ZMO1158 – Aspartate racemase, Zymomonas mobilis

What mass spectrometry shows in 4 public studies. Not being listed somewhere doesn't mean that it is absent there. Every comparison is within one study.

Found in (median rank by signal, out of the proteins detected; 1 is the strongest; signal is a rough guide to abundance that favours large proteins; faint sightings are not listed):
- cultured cells | no. 810 of 1600 (3 studies, 740 to 980)

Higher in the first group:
- cellobiose-adapted growth vs glucose growth, in extracellular fraction (culture supernatant) of Zymomonas mobilis ZM4 expressing Caulobacter crescentus glycosyl hydrolase GH3: 2× (n=3)
- sucrose-adapted growth vs glucose growth, in extracellular fraction (culture supernatant) of Zymomonas mobilis ZM4 expressing Caulobacter crescentus glycosyl hydrolase GH3: 1.6× (n=3)
- 6 h vs first sample during ammonium-limited shift to N2 fixation, in anaerobic minimal-medium cultures of Zymomonas mobilis ZM4 grown on glucose: 1.9× (n=3)
- 25% hydrolysate vs minimal medium, in Zymomonas mobilis ZM4 cultures grown anaerobically: 2.8× (n=3)
- 50% hydrolysate vs minimal medium, in Zymomonas mobilis ZM4 cultures grown anaerobically: 3× (n=3)
- 100% hydrolysate vs minimal medium, in Zymomonas mobilis ZM4 cultures grown anaerobically: 2.3× (n=3)
- 0.15 M isobutanol vs untreated minimal medium, in Zymomonas mobilis ZM4 cultures grown anaerobically: 2.7× (n=4)